**White adipose tissue metabolites in mouse cecal ligation and puncture sepsis versus sham surgery, with serine gavage (LC-MS, positive mode)**

Cecal ligation and puncture (CLP) creates a leaking, perforated cecum that seeds a polymicrobial abdominal infection and is a standard mouse model of sepsis. Sham mice had the same operation without ligation or puncture. All mice got saline and the antibiotic imipenem/cilastatin, plus 500 mg/kg serine by oral gavage at 6 and 18 hours, and white adipose tissue was collected at 24 hours after perfusion.

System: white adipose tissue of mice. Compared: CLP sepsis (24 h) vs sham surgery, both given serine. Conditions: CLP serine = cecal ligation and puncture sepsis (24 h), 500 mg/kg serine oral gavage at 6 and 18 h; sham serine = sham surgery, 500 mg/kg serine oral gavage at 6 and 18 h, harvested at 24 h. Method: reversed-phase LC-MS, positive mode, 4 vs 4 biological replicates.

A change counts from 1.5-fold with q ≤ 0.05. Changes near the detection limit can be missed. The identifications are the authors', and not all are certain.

Of 74 compounds tested, 4 were higher and 1 lower in “CLP serine” than in “sham serine”.

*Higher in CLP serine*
molecule,fold_change,same_direction_in
N8-Acetylspermidine,15x,4/4
Nicotinic acid,11x,4/4
Pipecolic acid,3.1x,4/4
3-Methylhistidine,2.4x,4/4

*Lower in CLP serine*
name,fold_change,same_direction_in
6-Methylnicotinamide,1.7x,4/4

N8-acetylspermidine, an acetylated form of the polyamine spermidine, shows the largest increase after CLP. Pipecolic acid, an intermediate of lysine breakdown, and nicotinic acid are also higher in septic fat. Changes in tissue levels can reflect both local metabolism and metabolites carried in from the circulation.